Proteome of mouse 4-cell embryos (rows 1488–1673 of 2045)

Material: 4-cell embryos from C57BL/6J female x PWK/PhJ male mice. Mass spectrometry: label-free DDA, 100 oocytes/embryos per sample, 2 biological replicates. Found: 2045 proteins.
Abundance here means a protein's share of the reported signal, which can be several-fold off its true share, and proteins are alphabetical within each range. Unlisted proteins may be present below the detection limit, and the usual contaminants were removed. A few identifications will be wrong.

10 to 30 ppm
  Abhd6, Monoacylglycerol lipase ABHD6
  Adprs, ADP-ribosylhydrolase ARH3
  Agpat2, 1-acyl-sn-glycerol-3-phosphate acyltransferase beta
  Alad, Delta-aminolevulinic acid dehydratase
  Arf6, ADP-ribosylation factor 6
  Astl, Astacin-like metalloendopeptidase
  Atg3, Ubiquitin-like-conjugating enzyme ATG3
  Atg7, Ubiquitin-like modifier-activating enzyme ATG7
  Atp6v0a2, V-type proton ATPase 116 kDa subunit a 2
  Brd8, Bromodomain-containing protein 8
  Bscl2, Seipin
  Camsap1, Calmodulin-regulated spectrin-associated protein 1
  Camsap3, Calmodulin-regulated spectrin-associated protein 3
  Carmil1, F-actin-uncapping protein LRRC16A
  Ccdc69, Coiled-coil domain-containing protein 69
  Cdc42bpb, Serine/threonine-protein kinase MRCK beta
  Cdc5l, Cell division cycle 5-like protein
  Cds1, Phosphatidate cytidylyltransferase 1
  Cfap251, Cilia- and flagella-associated protein 251
  Clcc1, Chloride channel CLIC-like protein 1
  Cnbp, CCHC-type zinc finger nucleic acid binding protein
  Cnot9, CCR4-NOT transcription complex subunit 9
  Cryz, Quinone oxidoreductase
  Csad, Cysteine sulfinic acid decarboxylase
  Cstf2/Cstf2t, Cleavage stimulation factor subunit 2
  Cuta, Protein CutA
  Cutc, Copper homeostasis protein cutC homolog
  Dbndd1, Dysbindin domain-containing protein 1
  Ddx21, Nucleolar RNA helicase 2
  Dennd4c, DENN domain-containing protein 4C
  Dhx9, ATP-dependent RNA helicase A
  Drg1, Developmentally-regulated GTP-binding protein 1
  Eif3f, Eukaryotic translation initiation factor 3 subunit F
  Eif3h, Eukaryotic translation initiation factor 3 subunit H
  Enoph1, Enolase-phosphatase E1
  Erh, Enhancer of rudimentary homolog
  Ermp1, Endoplasmic reticulum metallopeptidase 1
  Faf1, FAS-associated factor 1
  Fars2, Phenylalanine--tRNA ligase, mitochondrial
  Fasn, Fatty acid synthase
  Fkbp3, Peptidyl-prolyl cis-trans isomerase FKBP3
  Fkbp8, Peptidyl-prolyl cis-trans isomerase FKBP8
  Flii, Protein flightless-1 homolog
  Fus, RNA-binding protein FUS
  Fxr2, RNA-binding protein FXR2
  Gcc2, GRIP and coiled-coil domain-containing protein 2
  Get4, Golgi to ER traffic protein 4 homolog
  Glo1, Lactoylglutathione lyase
  Gnpnat1, Glucosamine 6-phosphate N-acetyltransferase
  H2ax, Histone H2AX
  H3-3a/H3-5, Histone H3.3
  H3c1, Histone H3.1
  Hccs, Holocytochrome c-type synthase
  Hdhd5, Haloacid dehalogenase-like hydrolase domain-containing 5
  Hnrnpdl, Heterogeneous nuclear ribonucleoprotein D-like
  Hnrnpul2, Heterogeneous nuclear ribonucleoprotein U-like protein 2
  Hsdl1, Inactive hydroxysteroid dehydrogenase-like protein 1
  Igf2r, Cation-independent mannose-6-phosphate receptor
  Iscu, Iron-sulfur cluster assembly enzyme ISCU
  Kif2a, Kinesin-like protein KIF2A
  Kif5b, Kinesin-1 heavy chain
  Kyat3, Kynurenine--oxoglutarate transaminase 3
  Map2k2, Dual specificity mitogen-activated protein kinase kinase 2
  Mcee, Methylmalonyl-CoA epimerase, mitochondrial
  Mospd2, Motile sperm domain-containing protein 2
  Mrpl12, Large ribosomal subunit protein bL12m
  Mtmr9, Myotubularin-related protein 9
  Naa16, N-alpha-acetyltransferase 16, NatA auxiliary subunit
  Naa38, N-alpha-acetyltransferase 38, NatC auxiliary subunit
  Nae1, NEDD8-activating enzyme E1 regulatory subunit
  Napg, Gamma-soluble NSF attachment protein
  Natd1, Protein NATD1
  Ncstn, Nicastrin
  Nsun2, RNA cytosine C(5)-methyltransferase NSUN2
  Ntpcr, Cancer-related nucleoside-triphosphatase homolog
  Nup107, Nuclear pore complex protein Nup107
  Pex5, Peroxisomal targeting signal 1 receptor
  Pfas, Phosphoribosylformylglycinamidine synthase
  Phgdh, D-3-phosphoglycerate dehydrogenase
  Pip4k2c, Phosphatidylinositol 5-phosphate 4-kinase type-2 gamma
  Pls3, Plastin-3
  Ppfibp2, Liprin-beta-2
  Ppih, Peptidyl-prolyl cis-trans isomerase H
  Ppp4r1, Serine/threonine-protein phosphatase 4 regulatory subunit 1
  Prkaa1, 5'-AMP-activated protein kinase catalytic subunit alpha-1
  Prkaca, cAMP-dependent protein kinase catalytic subunit alpha
  Prpf8, Pre-mRNA-processing-splicing factor 8
  Psme4, Proteasome activator complex subunit 4
  Ptgr1, Prostaglandin reductase 1
  Ptpn23, Tyrosine-protein phosphatase non-receptor type 23
  Pttg1ip, Pituitary tumor-transforming gene 1 protein-interacting protein
  Q8BGC1, UPF0489 protein C5orf22 homolog
  Racgap1, Rac GTPase-activating protein 1
  Rbm39, RNA-binding protein 39
  Rictor, Rapamycin-insensitive companion of mTOR
  Rnf170, E3 ubiquitin-protein ligase RNF170
  Rpl22, Large ribosomal subunit protein eL22
  Rps21, Small ribosomal subunit protein eS21
  Rrm2, Ribonucleoside-diphosphate reductase subunit M2
  Rubcn, Run domain Beclin-1-interacting and cysteine-rich domain-containing protein
  Sdf2l1, Stromal cell-derived factor 2-like protein 1
  Sec63, Translocation protein SEC63 homolog
  Selenow, Selenoprotein W
  Sfn, 14-3-3 protein sigma
  Slc25a10, Mitochondrial dicarboxylate carrier
  Smpd4, Sphingomyelin phosphodiesterase 4
  Snd1, Staphylococcal nuclease domain-containing protein 1
  Snrnp200, U5 small nuclear ribonucleoprotein 200 kDa helicase
  Snrpa1, U2 small nuclear ribonucleoprotein A'
  Srp54, Signal recognition particle subunit SRP54
  Srprb, Signal recognition particle receptor subunit beta
  Srsf7, Serine/arginine-rich splicing factor 7
  Ssr1, Translocon-associated protein subunit alpha
  Synj2bp, Synaptojanin-2-binding protein
  Tax1bp1, Tax1-binding protein 1 homolog
  Tbcc, Tubulin-specific chaperone C
  Thnsl1, Threonine synthase-like 1
  Tiprl, TIP41-like protein
  Tmed3, Transmembrane emp24 domain-containing protein 3
  Tpr, Nucleoprotein TPR
  Tulp3, Tubby-related protein 3
  U2af2, Splicing factor U2AF 65 kDa subunit
  Ube2c, Ubiquitin-conjugating enzyme E2 C
  Ube2t, Ubiquitin-conjugating enzyme E2 T
  Ube2z, Ubiquitin-conjugating enzyme E2 Z
  Ube4a, Ubiquitin conjugation factor E4 A
  Ube4b, Ubiquitin conjugation factor E4 B
  Ufsp2, Ufm1-specific protease 2
  Vipas39, Spermatogenesis-defective protein 39 homolog
  Vps33b, Vacuolar protein sorting-associated protein 33B
  Wbp2, WW domain-binding protein 2
  Zbtb8os, Protein archease

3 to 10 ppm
  Acot2, Acyl-coenzyme A thioesterase 2, mitochondrial
  Akap1, A-kinase anchor protein 1, mitochondrial
  Aldh16a1, Aldehyde dehydrogenase family 16 member A1
  Brap, BRCA1-associated protein
  Cacybp, Calcyclin-binding protein
  Cnpy4, Protein canopy homolog 4
  Ctnna2, Catenin alpha-2
  Dctn6, Dynactin subunit 6
  Ddx46, Probable ATP-dependent RNA helicase DDX46
  Dek, Protein DEK
  Dgat1, Diacylglycerol O-acyltransferase 1
  Epb41l5, Band 4.1-like protein 5
  Fam241b, Protein FAM241B
  Fdps, Farnesyl pyrophosphate synthase
  Fmnl3, Formin-like protein 3
  Fth1, Ferritin heavy chain
  Gfer, FAD-linked sulfhydryl oxidase ALR
  Gltp, Glycolipid transfer protein
  Golga4, Golgin subfamily A member 4
  Hint2, Adenosine 5'-monophosphoramidase HINT2
  Hint3, Adenosine 5'-monophosphoramidase HINT3
  Hip1r, Huntingtin-interacting protein 1-related protein
  Htt, Huntingtin
  L2hgdh, L-2-hydroxyglutarate dehydrogenase, mitochondrial
  Lnpk, Endoplasmic reticulum junction formation protein lunapark
  Mfn1, Mitofusin-1
  Nat14, Probable N-acetyltransferase 14
  Ndufa8, NADH dehydrogenase [ubiquinone] 1 alpha subcomplex subunit 8
  Ndufb4, NADH dehydrogenase [ubiquinone] 1 beta subcomplex subunit 4
  Ndufs8, NADH dehydrogenase [ubiquinone] iron-sulfur protein 8, mitochondrial
  Otub2, Ubiquitin thioesterase OTUB2
  Pdk1, [Pyruvate dehydrogenase (acetyl-transferring)] kinase isozyme 1, mitochondrial
  Pex13, Peroxisomal membrane protein PEX13
  Pex19, Peroxisomal biogenesis factor 19
  Ppp4c, Serine/threonine-protein phosphatase 4 catalytic subunit
  Ppp6r1, Serine/threonine-protein phosphatase 6 regulatory subunit 1
  Prc1, Protein regulator of cytokinesis 1
  Prkab1, 5'-AMP-activated protein kinase subunit beta-1
  Rfk, Riboflavin kinase
  Rpl38, Large ribosomal subunit protein eL38
  Scamp2, Secretory carrier-associated membrane protein 2
  Sec11a, Signal peptidase complex catalytic subunit SEC11A
  Snrpd2, Small nuclear ribonucleoprotein Sm D2
  Spart, Spartin
  Srpk1, SRSF protein kinase 1
  Stmn1, Stathmin
  Tor1aip1, Torsin-1A-interacting protein 1
  Trappc3, Trafficking protein particle complex subunit 3
  Trim43b/Trim43c, Tripartite motif-containing protein 43B
  Tyms, Thymidylate synthase
  Vcpkmt, Protein N-lysine methyltransferase METTL21D
  Vps45, Vacuolar protein sorting-associated protein 45
  Wdr11, WD repeat-containing protein 11
  Zfpl1, Zinc finger protein-like 1